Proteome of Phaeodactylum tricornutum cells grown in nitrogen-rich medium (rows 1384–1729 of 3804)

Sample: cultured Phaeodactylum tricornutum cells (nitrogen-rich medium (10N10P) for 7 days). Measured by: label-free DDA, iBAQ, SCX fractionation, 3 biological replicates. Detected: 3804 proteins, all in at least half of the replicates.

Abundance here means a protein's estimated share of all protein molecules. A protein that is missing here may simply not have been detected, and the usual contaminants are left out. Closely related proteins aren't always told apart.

| gene or accession | protein name | abundance (ppm) |
| --- | --- | --- |
| Phatr3_EG02346.p1 | Predicted protein {ECO:0000313 | 46 |
| Phatr3_J11088.p1 | Predicted protein {ECO:0000313 | 46 |
| NURF-55 | Chromatin assembly factor subunit c {ECO:0000313 | 46 |
| Phatr3_J49876.p1 | Predicted protein {ECO:0000313 | 46 |
| CBS | Cystathionine beta-synthase {ECO:0000256 | 46 |
| Phatr3_J43140.p1 | Predicted protein {ECO:0000313 | 46 |
| Phatr3_J26750.p1 | Predicted protein {ECO:0000313 | 46 |
| Phatr3_J36662.p1 | Predicted protein {ECO:0000313 | 46 |
| Phatr3_J43243.p1 | Predicted protein {ECO:0000313 | 46 |
| Phatr3_J42787.p1 | Predicted protein {ECO:0000313 | 46 |
| Phatr3_J39304.p1 | Predicted protein {ECO:0000313 | 46 |
| AP4SIGMA | Predicted protein {ECO:0000313 | 45 |
| Phatr3_J19324.p1 | Predicted protein {ECO:0000313 | 45 |
| Phatr3_J42245.p1 | Predicted protein {ECO:0000313 | 45 |
| Phatr3_J18335.p1 | Predicted protein {ECO:0000313 | 45 |
| Phatr3_J18579.p1 | Predicted protein {ECO:0000313 | 45 |
| Phatr3_J25876.p1 |  | 45 |
| Phatr3_J23582.p1 | Predicted protein {ECO:0000313 | 45 |
| Phatr3_J43611.p1 | Predicted protein {ECO:0000313 | 45 |
| Phatr3_J15536.p1 | Predicted protein {ECO:0000313 | 45 |
| Phatr3_draftJ748.p1 |  | 45 |
| Phatr3_J49270.p1 | Predicted protein {ECO:0000313 | 45 |
| Phatr3_J55198.p1 |  | 45 |
| SCDC48 | Predicted protein {ECO:0000313 | 45 |
| Phatr3_J49140.p1 | Predicted protein {ECO:0000313 | 45 |
| Phatr3_J43124.p1 | Predicted protein {ECO:0000313 | 45 |
| Phatr3_J14770.p1 | Predicted protein {ECO:0000313 | 45 |
| Phatr3_EG00272.p1 | Phosphatase {ECO:0000313 | 44 |
| Phatr3_J45251.p1 | Predicted protein {ECO:0000313 | 44 |
| Phatr3_J13360.p1 | Predicted protein {ECO:0000313 | 44 |
| Phatr3_J7349.p1 | Predicted protein {ECO:0000313 | 44 |
| Phatr3_J49522.p1 | 5-hydroxyisourate hydrolase {ECO:0000256 | 44 |
| GOS | Predicted protein {ECO:0000313 | 44 |
| Phatr3_J7664.p1 | Predicted protein {ECO:0000313 | 44 |
| Phatr3_J44529.p1 | Predicted protein {ECO:0000313 | 44 |
| Phatr3_J15125.p1 | Predicted protein {ECO:0000313 | 44 |
| Phatr3_J19821.p1 | Cytosolic Fe-S cluster assembly factor NUBP1 homolog {ECO:0000256 | 44 |
| Phatr3_J44486.p1 | Predicted protein {ECO:0000313 | 44 |
| Phatr3_J45403.p1 | Predicted protein {ECO:0000313 | 44 |
| Phatr3_J49185.p1 | Predicted protein {ECO:0000313 | 44 |
| Phatr3_draftJ391.p1 | Predicted protein {ECO:0000313 | 44 |
| Phatr3_J24119.p1 | Fucoxanthin chlorophyll a/c protein, deviant {ECO:0000313 | 44 |
| Phatr3_J50825.p1 |  | 44 |
| Phatr3_J41220.p1 | Predicted protein {ECO:0000313 | 44 |
| Phatr3_EG01367.p1 |  | 44 |
| Phatr3_J3241.p1 |  | 43 |
| YP_874363.1 | hypothetical protein PhtrCp006 | 43 |
| Phatr3_J5720.p1 | Predicted protein {ECO:0000313 | 43 |
| Phatr3_J44360.p1 | Predicted protein {ECO:0000313 | 43 |
| FUM | Fumarate hydratase {ECO:0000313 | 43 |
| Phatr3_J48879.p1 | Predicted protein {ECO:0000313 | 43 |
| Phatr3_J36641.p1 | Predicted protein {ECO:0000313 | 43 |
| Phatr3_J44382.p1 | ATP-dependent Clp protease proteolytic subunit {ECO:0000256 | 43 |
| Phatr3_J19552.p1 | Predicted protein {ECO:0000313 | 43 |
| Phatr3_J48436.p1 | Predicted protein {ECO:0000313 | 43 |
| Phatr3_J49779.p1 | Predicted protein {ECO:0000313 | 43 |
| Phatr3_J28219.p1 | Predicted protein {ECO:0000313 | 43 |
| Phatr3_J49652.p1 | Predicted protein {ECO:0000313 | 43 |
| Phatr3_draftJ1639.p1 | Predicted protein {ECO:0000313 | 43 |
| Phatr3_EG02375.p1 | 2-hydroxyacid dehydrogenase {ECO:0000313 | 43 |
| Phatr3_J54834.p1 | Dehydrogenase {ECO:0000313 | 43 |
| CSN6 | COP9 SigNalosome subunit 6 {ECO:0000313 | 43 |
| Phatr3_J27719.p1 | Predicted protein {ECO:0000313 | 43 |
| HSP70_2 | Predicted protein {ECO:0000313 | 42 |
| Phatr3_draftJ1611.p1 |  | 42 |
| Phatr3_J10025.p1 | Predicted protein {ECO:0000313 | 42 |
| GLRX1 | Glutaredoxin {ECO:0000313 | 42 |
| Phatr3_J46878.p1 | Predicted protein {ECO:0000313 | 42 |
| Phatr3_J41667.p1 | Autophagy-related protein 3 {ECO:0000256 | 42 |
| Phatr3_J36844.p1 | Predicted protein {ECO:0000313 | 42 |
| Phatr3_J34096.p1 | Predicted protein {ECO:0000313 | 42 |
| Phatr3_J46328.p1 | Predicted protein {ECO:0000313 | 42 |
| Phatr3_J18202.p1 |  | 42 |
| Phatr3_J41327.p1 | Predicted protein {ECO:0000313 | 42 |
| Phatr3_J9697.p1 | Predicted protein {ECO:0000313 | 42 |
| YP_005090347.1 | rps11 gene product (mitochondrion) | 42 |
| Phatr3_J49630.p1 | Predicted protein {ECO:0000313 | 42 |
| Phatr3_EG02402.p1 | Predicted protein {ECO:0000313 | 42 |
| Phatr3_EG02189.p1 |  | 42 |
| HNPL4 | Predicted protein {ECO:0000313 | 42 |
| Phatr3_J35386.p1 | Predicted protein {ECO:0000313 | 42 |
| Phatr3_J3527.p1 |  | 41 |
| Phatr3_J15423.p1 | Predicted protein {ECO:0000313 | 41 |
| Phatr3_J37144.p1 | Predicted protein {ECO:0000313 | 41 |
| Phatr3_J31834.p1 | Predicted protein {ECO:0000313 | 41 |
| Phatr3_J37468.p1 | Predicted protein {ECO:0000313 | 41 |
| TRX-O | Thioredoxin {ECO:0000256 | 41 |
| Phatr3_J8773.p1 |  | 41 |
| Phatr3_J43748.p1 | Predicted protein {ECO:0000313 | 41 |
| Phatr3_J49550.p1 | Predicted protein {ECO:0000313 | 41 |
| Phatr3_J54536.p1 | Predicted protein {ECO:0000313 | 41 |
| Phatr3_EG01908.p1 |  | 41 |
| Phatr3_J46579.p1 | Predicted protein {ECO:0000313 | 41 |
| Phatr3_J5851.p1 | Predicted protein {ECO:0000313 | 41 |
| Phatr3_J22666.p1 | Predicted protein {ECO:0000313 | 41 |
| Phatr3_J35810.p1 | Predicted protein {ECO:0000313 | 41 |
| Phatr3_J44310.p1 | Predicted protein {ECO:0000313 | 41 |
| Phatr3_J45332.p1 | Predicted protein {ECO:0000313 | 41 |
| Phatr3_J42788.p1 | Predicted protein {ECO:0000313 | 41 |
| Phatr3_draftJ289.p1 | Predicted protein {ECO:0000313 | 41 |
| RPL20 | 50S ribosomal protein L20 {ECO:0000256 | 40 |
| Phatr3_EG02401.p1 | Predicted protein {ECO:0000313 | 40 |
| Phatr3_J32132.p1 | Predicted protein {ECO:0000313 | 40 |
| Phatr3_J43489.p1 | Predicted protein {ECO:0000313 | 40 |
| SLY1 | Predicted protein {ECO:0000313 | 40 |
| Phatr3_J45339.p1 | Predicted protein {ECO:0000313 | 40 |
| Phatr3_J40052.p1 |  | 40 |
| Phatr3_J43131.p1 | Predicted protein {ECO:0000313 | 40 |
| Phatr3_draftJ1367.p1 | UMP-CMP kinase {ECO:0000256 | 40 |
| Phatr3_EG02404.p1 | Predicted protein {ECO:0000313 | 40 |
| Phatr3_J15468.p1 | Predicted protein {ECO:0000313 | 40 |
| Phatr3_J55153.p1 | Pap-fibrillin-ii {ECO:0000313 | 40 |
| Phatr3_J44648.p1 | Predicted protein {ECO:0000313 | 40 |
| Phatr3_J44773.p1 | Predicted protein {ECO:0000313 | 40 |
| Phatr3_J9601.p1 | Protein of f-actin capping protein {ECO:0000313 | 39 |
| GLURS_2 | Glutamyl-trna synthase {ECO:0000313 | 39 |
| Phatr3_EG02013.p1 |  | 39 |
| Phatr3_J9267.p1 | Peptidyl-prolyl cis-trans isomerase {ECO:0000256 | 39 |
| CLC | Predicted protein {ECO:0000313 | 39 |
| SLC4A_1 | Predicted protein {ECO:0000313 | 39 |
| Phatr3_J14600.p1 | Predicted protein {ECO:0000313 | 39 |
| Phatr3_J46675.p1 | Predicted protein {ECO:0000313 | 39 |
| Phatr3_J32813.p1 | Predicted protein {ECO:0000313 | 39 |
| Phatr3_J10024.p1 |  | 39 |
| Phatr3_J50770.p1 | Predicted protein {ECO:0000313 | 39 |
| RFC4 | Predicted protein {ECO:0000313 | 39 |
| atpE | ATP synthase epsilon chain, chloroplastic | 39 |
| Phatr3_EG01672.p1 |  | 39 |
| Phatr3_J33731.p1 | Predicted protein {ECO:0000313 | 39 |
| Phatr3_J15479.p1 | Predicted protein {ECO:0000313 | 39 |
| Phatr3_J48806.p1 | Predicted protein {ECO:0000313 | 39 |
| Phatr3_J45325.p1 | Predicted protein {ECO:0000313 | 39 |
| YP_005090350.1 | rps3 gene product (mitochondrion) | 39 |
| Phatr3_J47546.p1 | Predicted protein {ECO:0000313 | 39 |
| Phatr3_J12620.p1 | Predicted protein {ECO:0000313 | 38 |
| RPN11 | Regulatory proteasome non-atpase subunit 11 {ECO:0000313 | 38 |
| Phatr3_J35958.p1 | Predicted protein {ECO:0000313 | 38 |
| Phatr3_J49182.p1 | Predicted protein {ECO:0000313 | 38 |
| Phatr3_J11363.p1 | Predicted protein {ECO:0000313 | 38 |
| ARP1 | Actin related protein {ECO:0000313 | 38 |
| Phatr3_J36420.p1 | Predicted protein {ECO:0000313 | 38 |
| Phatr3_J25217.p1 | Predicted protein {ECO:0000313 | 38 |
| MMSDH | Methylmalonate semialdhyde dehydrogenase {ECO:0000313 | 38 |
| Phatr3_J12172.p1 | Predicted protein {ECO:0000313 | 38 |
| RFK | Riboflavin kinase {ECO:0000313 | 38 |
| IDS | Hydroxymethylbutenyl diphosphate reductase {ECO:0000313 | 38 |
| Phatr3_J38891.p1 | Predicted protein {ECO:0000313 | 38 |
| Phatr3_J45277.p1 | Predicted protein {ECO:0000313 | 38 |
| Phatr3_EG02584.p1 | Predicted protein {ECO:0000313 | 38 |
| Phatr3_J46364.p1 | Predicted protein {ECO:0000313 | 38 |
| Phatr3_J33118.p1 | Predicted protein {ECO:0000313 | 38 |
| Phatr3_J35579.p1 | Predicted protein {ECO:0000313 | 38 |
| Phatr3_J4700.p1 | Predicted protein {ECO:0000313 | 38 |
| Phatr3_EG00834.p1 |  | 37 |
| Phatr3_J17215.p1 | Predicted protein {ECO:0000313 | 37 |
| Phatr3_J16693.p1 | Predicted protein {ECO:0000313 | 37 |
| Phatr3_J46855.p1 | Predicted protein {ECO:0000313 | 37 |
| Phatr3_J14294.p1 | Predicted protein {ECO:0000313 | 37 |
| Phatr3_J50885.p1 |  | 37 |
| Phatr3_J26346.p1 | Predicted protein {ECO:0000313 | 37 |
| BGS1 | Predicted protein {ECO:0000313 | 37 |
| Phatr3_J43205.p1 | Predicted protein {ECO:0000313 | 37 |
| Phatr3_J18036.p1 | Predicted protein {ECO:0000313 | 37 |
| Phatr3_J44041.p1 |  | 37 |
| Phatr3_J45109.p1 | Predicted protein {ECO:0000313 | 37 |
| Phatr3_J13566.p1 | Predicted protein {ECO:0000313 | 37 |
| Phatr3_J40199.p1 | Predicted protein {ECO:0000313 | 37 |
| Phatr3_J43443.p1 | Predicted protein {ECO:0000313 | 37 |
| Phatr3_J2808.p1 | Predicted protein {ECO:0000313 | 37 |
| Phatr3_J11792.p1 | Predicted protein {ECO:0000313 | 37 |
| Phatr3_J37579.p1 | Predicted protein {ECO:0000313 | 37 |
| AP1SIGMA | Predicted protein {ECO:0000313 | 37 |
| Phatr3_J11248.p1 | Predicted protein {ECO:0000313 | 36 |
| Phatr3_EG02287.p1 | Predicted protein {ECO:0000313 | 36 |
| Phatr3_EG01757.p1 |  | 36 |
| Phatr3_J13253.p1 | Predicted protein {ECO:0000313 | 36 |
| Phatr3_J11866.p1 | Predicted protein {ECO:0000313 | 36 |
| Phatr3_J26077.p1 | Predicted protein {ECO:0000313 | 36 |
| Phatr3_J37283.p1 | Predicted protein {ECO:0000313 | 36 |
| Phatr3_J259.p1 | Predicted protein {ECO:0000313 | 36 |
| Phatr3_EG01991.p1 |  | 36 |
| Phatr3_J39627.p1 | Predicted protein {ECO:0000313 | 36 |
| Phatr3_J15214.p1 | Predicted protein {ECO:0000313 | 36 |
| FBPC1 | Fructose-1,6-bisphosphatase {ECO:0000313 | 36 |
| Phatr3_J55046.p1 | DNA binding protein {ECO:0000313 | 36 |
| Phatr3_J9653.p1 | Predicted protein {ECO:0000313 | 36 |
| Phatr3_J46078.p1 | Predicted protein {ECO:0000313 | 36 |
| PFK1 | Pyrophosphate-dependent phosphofructose kinase {ECO:000 | 36 |
| Phatr3_J7848.p1 | Predicted protein {ECO:0000313 | 36 |
| Phatr3_J38325.p1 | Predicted protein {ECO:0000313 | 36 |
| Phatr3_J48476.p1 | Predicted protein {ECO:0000313 | 36 |
| Phatr3_EG00713.p1 |  | 36 |
| LUT1-1 | Lutein deficient 1-like protein {ECO:0000313 | 36 |
| Phatr3_J51830.p1 | Methylmalonyl-coa mutase {ECO:0000313 | 36 |
| Phatr3_J43164.p1 | Predicted protein {ECO:0000313 | 36 |
| Phatr3_J48121.p1 | Predicted protein {ECO:0000313 | 36 |
| Phatr3_J1174.p1 | Predicted protein {ECO:0000313 | 36 |
| Phatr3_draftJ1316.p1 | Predicted protein {ECO:0000313 | 36 |
| Phatr3_J44178.p1 | Predicted protein {ECO:0000313 | 36 |
| Phatr3_J4025.p1 | Predicted protein {ECO:0000313 | 36 |
| Phatr3_J18793.p1 | Predicted protein {ECO:0000313 | 36 |
| Phatr3_J5873.p1 | Predicted protein {ECO:0000313 | 36 |
| Phatr3_J45119.p1 | Predicted protein {ECO:0000313 | 36 |
| Phatr3_J3171.p1 | Predicted protein {ECO:0000313 | 36 |
| SNAP | Predicted protein {ECO:0000313 | 35 |
| Phatr3_J48306.p1 | Predicted protein {ECO:0000313 | 35 |
| Phatr3_J14915.p1 | Predicted protein {ECO:0000313 | 35 |
| Phatr3_J49969.p1 | Predicted protein {ECO:0000313 | 35 |
| Phatr3_J13313.p1 | Predicted protein {ECO:0000313 | 35 |
| Phatr3_J12729.p1 | Predicted protein {ECO:0000313 | 35 |
| Phatr3_J45589.p1 | Predicted protein {ECO:0000313 | 35 |
| Phatr3_J12346.p1 |  | 35 |
| Phatr3_J47036.p1 | Predicted protein {ECO:0000313 | 35 |
| Phatr3_J13057.p1 |  | 35 |
| Phatr3_J43857.p1 | Predicted protein {ECO:0000313 | 35 |
| Phatr3_J49114.p1 | Predicted protein {ECO:0000313 | 35 |
| Phatr3_J1155.p1 | Predicted protein {ECO:0000313 | 35 |
| Phatr3_J55197.p1 |  | 35 |
| Phatr3_J46321.p1 | Predicted protein {ECO:0000313 | 35 |
| Phatr3_J9411.p1 | 30S ribosomal protein S15 {ECO:0000256 | 35 |
| Phatr3_J45763.p1 | Predicted protein {ECO:0000313 | 35 |
| Phatr3_J46257.p1 | Predicted protein {ECO:0000313 | 35 |
| Phatr3_J50195.p1 | Predicted protein {ECO:0000313 | 35 |
| Phatr3_J46950.p1 | Predicted protein {ECO:0000313 | 35 |
| Phatr3_J31375.p1 | Predicted protein {ECO:0000313 | 35 |
| Phatr3_J18524.p1 |  | 35 |
| Phatr3_EG02268.p1 | Predicted protein {ECO:0000313 | 35 |
| Phatr3_J8706.p1 |  | 35 |
| Phatr3_J49127.p1 | Predicted protein {ECO:0000313 | 34 |
| Phatr3_J48575.p1 | Predicted protein {ECO:0000313 | 34 |
| Phatr3_J22113.p1 |  | 34 |
| RBCMT | Ribulose-1,5-bisphosphate carboxylase/oxygenase small s | 34 |
| Phatr3_J41409.p1 | Predicted protein {ECO:0000313 | 34 |
| Phatr3_EG01847.p1 |  | 34 |
| Phatr3_J17332.p1 | Predicted protein {ECO:0000313 | 34 |
| CAT2 | Carnitine o-acetyltransferase {ECO:0000313 | 34 |
| Phatr3_J48329.p1 | Predicted protein {ECO:0000313 | 34 |
| Phatr3_J43750.p1 | Predicted protein {ECO:0000313 | 34 |
| Phatr3_J44829.p1 | Predicted protein {ECO:0000313 | 34 |
| Phatr3_J50336.p1 | Predicted protein {ECO:0000313 | 34 |
| Phatr3_J28833.p1 |  | 34 |
| Phatr3_J33523.p1 | Predicted protein {ECO:0000313 | 34 |
| Phatr3_J32443.p1 | Predicted protein {ECO:0000313 | 34 |
| Phatr3_J43016.p1 | Predicted protein {ECO:0000313 | 34 |
| Phatr3_J43835.p1 | Predicted protein {ECO:0000313 | 34 |
| Phatr3_draftJ1373.p1 | Predicted protein {ECO:0000313 | 34 |
| Phatr3_J35063.p1 | Predicted protein {ECO:0000313 | 34 |
| RNAP-II_3 | Predicted protein {ECO:0000313 | 34 |
| Phatr3_J843.p1 | Predicted protein {ECO:0000313 | 34 |
| Phatr3_EG02476.p1 | Predicted protein {ECO:0000313 | 34 |
| Phatr3_J54476.p1 | Formidase {ECO:0000313 | 34 |
| Phatr3_J47067.p1 | Predicted protein {ECO:0000313 | 34 |
| Phatr3_J39095.p1 | Predicted protein {ECO:0000313 | 34 |
| Phatr3_J8717.p1 | Serine hydroxymethyltransferase {ECO:0000256 | 34 |
| Phatr3_EG02146.p1 | Vacuolar protein sorting-associated protein 35 {ECO:0000313 | 33 |
| Phatr3_EG02354.p1 | Predicted protein {ECO:0000313 | 33 |
| Phatr3_J29029.p1 | Predicted protein {ECO:0000313 | 33 |
| Phatr3_J25183.p1 | Predicted protein {ECO:0000313 | 33 |
| Phatr3_EG01477.p1 |  | 33 |
| Phatr3_J3296.p1 | Predicted protein {ECO:0000313 | 33 |
| Phatr3_J44050.p1 | Predicted protein {ECO:0000313 | 33 |
| Phatr3_J17772.p1 | Predicted protein {ECO:0000313 | 33 |
| GPT1 | Glycerol-3-phosphate o-acyltransferase {ECO:0000313 | 33 |
| Phatr3_J46461.p1 | Predicted protein {ECO:0000313 | 33 |
| Phatr3_J47966.p1 | Predicted protein {ECO:0000313 | 33 |
| Phatr3_J6288.p1 | Predicted protein {ECO:0000313 | 33 |
| Phatr3_J42980.p1 | Predicted protein {ECO:0000313 | 33 |
| Phatr3_J52368.p1 |  | 33 |
| YP_005090335.1 | rps10 gene product (mitochondrion) | 33 |
| rpoA | DNA-directed RNA polymerase subunit alpha | 32 |
| Phatr3_J48751.p1 | Predicted protein {ECO:0000313 | 32 |
| Phatr3_J44023.p1 | Predicted protein {ECO:0000313 | 32 |
| Phatr3_J50535.p1 | Predicted protein {ECO:0000313 | 32 |
| PF2K1 | Bifunctional 6-phosphofructo-2-kinase {ECO:0000313 | 32 |
| Phatr3_J45792.p1 | Predicted protein {ECO:0000313 | 32 |
| Phatr3_J26980.p1 | T-complex protein 1 subunit alpha {ECO:0000256 | 32 |
| Phatr3_J6834.p1 | Predicted protein {ECO:0000313 | 32 |
| Phatr3_J22703.p1 | Predicted protein {ECO:0000313 | 32 |
| Phatr3_J14787.p1 | Predicted protein {ECO:0000313 | 32 |
| Phatr3_J48338.p1 | Predicted protein {ECO:0000313 | 32 |
| Phatr3_J45479.p1 | Predicted protein {ECO:0000313 | 32 |
| Phatr3_J9259.p1 | Predicted protein {ECO:0000313 | 32 |
| Phatr3_draftJ263.p1 | Predicted protein {ECO:0000313 | 32 |
| Phatr3_J35057.p1 | Predicted protein {ECO:0000313 | 32 |
| Phatr3_J49718.p1 | Predicted protein {ECO:0000313 | 32 |
| Phatr3_J50520.p1 | Predicted protein {ECO:0000313 | 32 |
| RFC3 | Predicted protein {ECO:0000313 | 32 |
| Phatr3_J37572.p1 | Predicted protein {ECO:0000313 | 32 |
| Phatr3_J15689.p1 | Predicted protein {ECO:0000313 | 32 |
| Phatr3_J44347.p1 | Predicted protein {ECO:0000313 | 32 |
| Phatr3_J48245.p1 | Predicted protein {ECO:0000313 | 32 |
| PPO | Protoporphyrinogen oxidase {ECO:0000313 | 32 |
| Phatr3_J42638.p1 | Predicted protein {ECO:0000313 | 32 |
| Phatr3_J1358.p1 | Predicted protein {ECO:0000313 | 32 |
| Phatr3_J19103.p1 | Predicted protein {ECO:0000313 | 31 |
| Phatr3_J43697.p1 | Branched-chain-amino-acid aminotransferase {ECO:0000256 | 31 |
| Phatr3_EG01468.p1 |  | 31 |
| Phatr3_J49212.p1 | Predicted protein {ECO:0000313 | 31 |
| Phatr3_J22797.p1 | Predicted protein {ECO:0000313 | 31 |
| Phatr3_J17198.p1 | Predicted protein {ECO:0000313 | 31 |
| Phatr3_J49639.p1 | Predicted protein {ECO:0000313 | 31 |
| Phatr3_J46711.p1 | Predicted protein {ECO:0000313 | 31 |
| Phatr3_J42592.p1 | Predicted protein {ECO:0000313 | 31 |
| RAB7 | Predicted protein {ECO:0000313 | 31 |
| PPP5 | PP5/FYPP plant-like protein {ECO:0000313 | 31 |
| Phatr3_J28620.p1 | Predicted protein {ECO:0000313 | 31 |
| Phatr3_J48302.p1 | Predicted protein {ECO:0000313 | 31 |
| Phatr3_J47824.p1 | Predicted protein {ECO:0000313 | 31 |
| Phatr3_J44327.p1 | Predicted protein {ECO:0000313 | 31 |
| Phatr3_J37671.p1 | Predicted protein {ECO:0000313 | 31 |
| Phatr3_J43315.p1 | Predicted protein {ECO:0000313 | 31 |
| PAP-FIBRILLIN-1 | Predicted protein {ECO:0000313 | 31 |
| Phatr3_J45782.p1 | Predicted protein {ECO:0000313 | 31 |
| Phatr3_J49567.p1 | Predicted protein {ECO:0000313 | 31 |
| Phatr3_J50014.p1 | Predicted protein {ECO:0000313 | 31 |
| Phatr3_J42523.p1 | Predicted protein {ECO:0000313 | 30 |
| Phatr3_J48233.p1 | Predicted protein {ECO:0000313 | 30 |
| Phatr3_J13505.p1 | Predicted protein {ECO:0000313 | 30 |
| Phatr3_J51757.p1 | Cytochrome P450 {ECO:0000313 | 30 |
| Phatr3_J32031.p1 | Predicted protein {ECO:0000313 | 30 |
| CMK | Predicted protein {ECO:0000313 | 30 |
| Phatr3_J54251.p1 | Predicted protein {ECO:0000313 | 30 |
| Phatr3_J46210.p1 | Predicted protein {ECO:0000313 | 30 |
| ADK | Kinase adenylate kinase {ECO:0000313 | 30 |
| Phatr3_J5769.p1 | Predicted protein {ECO:0000313 | 30 |
| Phatr3_J15374.p1 | Predicted protein {ECO:0000313 | 30 |
| Phatr3_J9829.p1 | Predicted protein {ECO:0000313 | 30 |
| Phatr3_J47327.p1 | Predicted protein {ECO:0000313 | 30 |
| Phatr3_J9168.p1 | Predicted protein {ECO:0000313 | 30 |
| Phatr3_J51114.p1 | Predicted protein {ECO:0000313 | 30 |
| Phatr3_J11722.p1 | Predicted protein {ECO:0000313 | 30 |
| Phatr3_J47887.p1 | Predicted protein {ECO:0000313 | 30 |
| Phatr3_J19568.p1 | Predicted protein {ECO:0000313 | 30 |
| Phatr3_EG00276.p1 |  | 30 |
| Phatr3_J14457.p1 |  | 30 |
| Phatr3_J12254.p1 | Peptidyl-prolyl cis-trans isomerase {ECO:0000256 | 30 |
| Phatr3_J25420.p1 | Predicted protein {ECO:0000313 | 30 |
| Phatr3_J37131.p1 | Predicted protein {ECO:0000313 | 30 |
| Phatr3_J46332.p1 | Predicted protein {ECO:0000313 | 30 |
| Phatr3_J3924.p1 | Ubiquitin carboxyl-terminal hydrolase {ECO:0000256 | 30 |
| NTT1 | Nucleotide transporter 1 {ECO:0000313 | 30 |
| Phatr3_J30810.p1 | Predicted protein {ECO:0000313 | 30 |
| CDKA2 | Predicted protein {ECO:0000313 | 30 |
| Phatr3_J49871.p1 | Predicted protein {ECO:0000313 | 30 |
| Phatr3_J47823.p1 | Predicted protein {ECO:0000313 | 29 |
| Phatr3_J21513.p1 | Predicted protein {ECO:0000313 | 29 |